# Smarca4 – Putative global transcription activator SNF2L4 in Cricetulus griseus [G3H6A7]

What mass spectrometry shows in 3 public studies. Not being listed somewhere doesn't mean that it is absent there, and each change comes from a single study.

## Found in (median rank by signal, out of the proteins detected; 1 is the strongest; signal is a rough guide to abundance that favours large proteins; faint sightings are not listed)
- CHO-K1GS cells; #360 of 4700 (1 study)
- CHO-K1 cells; #820 of 4400 (3 studies, 770 to 1200)

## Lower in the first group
- stationary phase (168 h) vs exponential growth phase (96 h), in non-antibody-producing CHO-K1GS cells grown in shake-flask culture: 1.8x (n=4)